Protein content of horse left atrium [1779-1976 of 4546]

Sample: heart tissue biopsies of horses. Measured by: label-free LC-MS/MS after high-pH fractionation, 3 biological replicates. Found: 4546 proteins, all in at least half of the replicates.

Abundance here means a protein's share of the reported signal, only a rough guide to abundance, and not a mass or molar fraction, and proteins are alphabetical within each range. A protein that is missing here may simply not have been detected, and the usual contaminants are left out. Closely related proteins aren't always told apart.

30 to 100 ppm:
• septin 10 ("SEPT10")
• septin 5 ("SEPT5")
• acireductone dioxygenase 1 (ADI1)
• aminoacyl tRNA synthetase complex-interacting multifunctional protein 2 (AIMP2)
• aryl hydrocarbon receptor interacting protein (AIP)
• aldehyde dehydrogenase 16 family, member A1 (ALDH16A1)
• adaptor-related protein complex 3, beta 1 subunit (AP3B1)
• aquaporin 1 (Colton blood group) (AQP1)
• Actin-related protein 2/3 complex subunit 5 (ARPC5)
• arrestin, beta 1 (ARRB1)
• ADP-ribosyltransferase 4 (Dombrock blood group) (ART4)
• Uncharacterized protein (ASL)
• asparaginase like 1 (ASRGL1)
• atlastin GTPase 2 (ATL2)
• ATPase, Na+/K+ transporting, beta 4 polypeptide (ATP1B4)
• ATPase, H+ transporting, lysosomal 50/57kDa, V1 subunit H (ATP6V1H)
• B-cell receptor-associated protein 29 (BCAP29)
• branched chain keto acid dehydrogenase E1, beta polypeptide (BCKDHB)
• Biliverdin reductase A-like protein (BLVRA)
• basic transcription factor 3 (BTF3)
• basic leucine zipper and W2 domains 1 (BZW1)
• chromosome 2 open reading frame 88 (C2orf88)
• carbonic anhydrase XIV (CA14)
• cysteinyl-tRNA synthetase (CARS)
• coiled-coil domain containing 124 (CCDC124)
• coiled-coil domain containing 51 (CCDC51)
• coiled-coil domain containing 69 (CCDC69)
• copper chaperone for superoxide dismutase (CCS)
• CD151 molecule (Raph blood group) (CD151)
• CDV3 homolog (mouse) (CDV3)
• chromosome alignment maintaining phosphoprotein 1 (CHAMP1)
• Uncharacterized protein (CLASP1)
• cytochrome c oxidase assembly factor 6 homolog (S. cerevisiae) (COA6)
• collagen, type XII, alpha 1 (COL12A1)
• coatomer protein complex, subunit epsilon (COPE)
• Coatomer subunit zeta-1-like protein (COPZ1)
• coronin, actin binding protein, 1C (CORO1C)
• coproporphyrinogen oxidase (CPOX)
• v-crk avian sarcoma virus CT10 oncogene homolog-like (CRKL)
• casein kinase 2, beta polypeptide (CSNK2B)
• C-terminal binding protein 1 (CTBP1)
• cathepsin C (CTSC)
• cytoplasmic FMR1 interacting protein 1 (CYFIP1)
• Uncharacterized protein (DCAF8)
• dynactin 4 (p62) (DCTN4)
• D-aspartate oxidase (DDO)
• density-regulated protein (DENR)
• dihydroorotate dehydrogenase (quinone) (DHODH)
• dehydrogenase/reductase (SDR family) member 7 (DHRS7)
• DEAH (Asp-Glu-Ala-His) box helicase 15 (DHX15)
• elongation factor Tu GTP binding domain containing 2 (EFTUD2)
• eukaryotic translation initiation factor 4A1 (EIF4A1)
• ELAV like RNA binding protein 1 (ELAVL1)
• endonuclease domain containing 1 (ENDOD1)
• catenin (cadherin-associated protein), alpha 3 (ENSECAG00000008248)
• Uncharacterized protein (ENSECAG00000009625)
• Uncharacterized protein (ENSECAG00000012046)
• vesicle-associated membrane protein 2 (synaptobrevin 2) (ENSECAG00000014189)
• Uncharacterized protein (ENSECAG00000016960)
• Enhancer of rudimentary homolog (ENSECAG00000019178)
• Uncharacterized protein (ENSECAG00000019654)
• Uncharacterized protein (ENSECAG00000020296)
• extended synaptotagmin-like protein 2 (ESYT2)
• eukaryotic translation termination factor 1 (ETF1)
• fibulin 2 (FBLN2)
• GABA(A) receptor-associated protein-like 2 (GABARAPL2)
• GTPase activating protein and VPS9 domains 1 (GAPVD1)
• G elongation factor, mitochondrial 2 (GFM2)
• golgi glycoprotein 1 (GLG1)
• glutamate-ammonia ligase (GLUL)
• glia maturation factor, beta (GMFB)
• guanine nucleotide binding protein (G protein), gamma 7 (GNG7)
• Uncharacterized protein (GSTT1)
• hypoxia inducible factor 1, alpha subunit inhibitor (HIF1AN)
• histamine N-methyltransferase (HNMT)
• heterogeneous nuclear ribonucleoprotein H1 (H) (HNRNPH1)
• heterogeneous nuclear ribonucleoprotein U-like 1 (HNRNPUL1)
• heat shock 70kDa protein 6 (HSP70B) (HSPA6)
• heat shock 22kDa protein 8 (HSPB8)
• hydroxypyruvate isomerase (putative) (HYI)
• insulin-like growth factor 2 receptor (IGF2R)
• inositol hexakisphosphate kinase 3 (IP6K3)
• importin 5 (IPO5)
• importin 7 (IPO7)
• iron-sulfur cluster assembly enzyme (ISCU)
• integrin, alpha 5 (fibronectin receptor, alpha polypeptide) (ITGA5)
• integrin, beta 6 (ITGB6)
• inter-alpha-trypsin inhibitor heavy chain 3 (ITIH3)
• Uncharacterized protein (KANK1)
• kinesin family member 1C (KIF1C)
• kelch-like family member 31 (KLHL31)
• lysosomal-associated membrane protein 2 (LAMP2)
• lymphocyte cytosolic protein 1 (L-plastin) (LCP1)
• LIM and senescent cell antigen-like domains 2 (LIMS2)
• lamin B1 (LMNB1)
• leucine zipper and CTNNBIP1 domain containing (LZIC)
• melanoma antigen family D, 2 (MAGED2)
• microtubule-associated protein 1S (MAP1S)
• mitogen-activated protein kinase kinase 4 (MAP2K4)
• mitogen-activated protein kinase 14 (MAPK14)
• mitogen-activated protein kinase-activated protein kinase 2 (MAPKAPK2)
• methionine adenosyltransferase II, beta (MAT2B)
• mitochondrial antiviral signaling protein (MAVS)
• muscleblind-like splicing regulator 1 (MBNL1)
• mitochondrial ribosomal protein L1 (MRPL1)
• mitochondrial ribosomal protein L13 (MRPL13)
• mitochondrial ribosomal protein L18 (MRPL18)
• mitochondrial ribosomal protein L27 (MRPL27)
• mitochondrial ribosomal protein S15 (MRPS15)
• Mitochondrial ribosome-recycling factor-like protein (MRRF)
• musashi RNA-binding protein 2 (MSI2)
• NADH-ubiquinone oxidoreductase chain 4 (MT-ND4)
• mitochondrial translational initiation factor 2 (MTIF2)
• N-acetylneuraminic acid synthase (NANS)
• asparaginyl-tRNA synthetase (NARS)
• Uncharacterized protein (NCAM1)
• NADH dehydrogenase (ubiquinone) complex I, assembly factor 3 (NDUFAF3)
• NADH dehydrogenase (ubiquinone) complex I, assembly factor 5 (NDUFAF5)
• neudesin neurotrophic factor (NENF)
• nidogen 2 (osteonidogen) (NID2)
• N-myristoyltransferase 1 (NMT1)
• neuropilin 1 (NRP1)
• NudC domain containing 3 (NUDCD3)
• nudix (nucleoside diphosphate linked moiety X)-type motif 16 (NUDT16)
• poly(A) binding protein, cytoplasmic 1 (PABPC3)
• phosphoribosylformylglycinamidine synthase (PFAS)
• phosphatidylinositol binding clathrin assembly protein (PICALM)
• protein kinase (cAMP-dependent, catalytic) inhibitor alpha (PKIA)
• phospholipase C, delta 1 (PLCD1)
• peptidylprolyl isomerase (cyclophilin)-like 1 (PPIL1)
• protein phosphatase methylesterase 1 (PPME1)
• protein phosphatase 1, regulatory subunit 12C (PPP1R12C)
• protein phosphatase 3, catalytic subunit, alpha isozyme (PPP3CA)
• Uncharacterized protein (PPP3R1)
• pre-mRNA processing factor 19 (PRPF19)
• pre-mRNA processing factor 8 (PRPF8)
• phosphoserine phosphatase (PSPH)
• prostaglandin F2 receptor inhibitor (PTGFRN)
• poly-U binding splicing factor 60KDa (PUF60)
• paxillin (PXN)
• RAB3 GTPase activating protein subunit 1 (catalytic) (RAB3GAP1)
• rabaptin, RAB GTPase binding effector protein 1 (RABEP1)
• RAB GTPase activating protein 1 (RABGAP1)
• RAD23 homolog A (S. cerevisiae) (RAD23A)
• RNA exonuclease 2 (REXO2)
• raftlin, lipid raft linker 1 (RFTN1)
• regucalcin (RGN)
• ras homolog family member T1 (RHOT1)
• regulator of microtubule dynamics 3 (RMDN3)
• ring finger protein 114 (RNF114)
• Equus caballus Rho-associated, coiled-coil containing protein kinase 1 (ROCK1), mRNA. (ROCK1)
• ribosomal protein L38 (RPL38)
• Ras-related associated with diabetes (RRAD)
• SAP domain-containing ribonucleoprotein-like protein (SARNP)
• sec1 family domain containing 2 (SCFD2)
• sodium channel, voltage-gated, type V, alpha subunit (SCN5A)
• secernin 3 (SCRN3)
• SEC13 homolog (S. cerevisiae) (SEC13)
• SEC24 family member C (SEC24C)
• Equus caballus selenoprotein W, 1 (SEPW1), mRNA. (SELENOW)
• sema domain, immunoglobulin domain (Ig), short basic domain, secreted, (semaphorin) 3C (SEMA3C)
• serpin peptidase inhibitor, clade A (alpha-1 antiproteinase, antitrypsin), member 6 (SERPINA6)
• splicing factor 3a, subunit 1, 120kDa (SF3A1)
• splicing factor 3b, subunit 1, 155kDa (SF3B1)
• splicing factor 3b, subunit 2, 145kDa (SF3B2)
• solute carrier family 25 (mitochondrial carrier (SLC25A1)
• SMAD family member 1 (SMAD1)
• synaptosomal-associated protein, 23kDa (SNAP23)
• SNF8, ESCRT-II complex subunit (SNF8)
• small nuclear ribonucleoprotein D1 polypeptide 16kDa (SNRPD1)
• signal recognition particle 54kDa (SRP54)
• signal recognition particle receptor (docking protein) (SRPRA)
• signal transducer and activator of transcription 3 (acute-phase response factor) (STAT3)
• serine/threonine kinase 38 like (STK38L)
• striatin, calmodulin binding protein 3 (STRN3)
• Uncharacterized protein (SUB1)
• synaptopodin 2-like (SYNPO2L)
• thymocyte nuclear protein 1 (THYN1)
• transmembrane protein 109 (TMEM109)
• tropomodulin 1 (TMOD1)
• translocase of outer mitochondrial membrane 20 homolog (yeast) (TOMM20)
• translocase of outer mitochondrial membrane 40 homolog (yeast) (TOMM40)
• tripartite motif containing 28 (TRIM28)
• TSC22 domain family, member 4 (TSC22D4)
• translin (TSN)
• tissue specific transplantation antigen P35B (TSTA3)
• tubulin, gamma complex associated protein 3 (TUBGCP3)
• ubiquitin associated protein 2-like (UBAP2L)
• ubiquitin-conjugating enzyme E2D 3 (UBE2D3)
• UBX domain protein 1 (UBXN1)
• ubiquitin-fold modifier conjugating enzyme 1 (UFC1)
• UFM1-specific ligase 1 (UFL1)
• ubiquitin specific peptidase 28 (USP28)
• Uncharacterized protein (VPS26A)
• vacuolar protein sorting 4 homolog B (S. cerevisiae) (VPS4B)
• vitronectin (VTN)
• Wolfram syndrome 1 (wolframin) (WFS1)
• X-prolyl aminopeptidase (aminopeptidase P) 3, putative (XPNPEP3)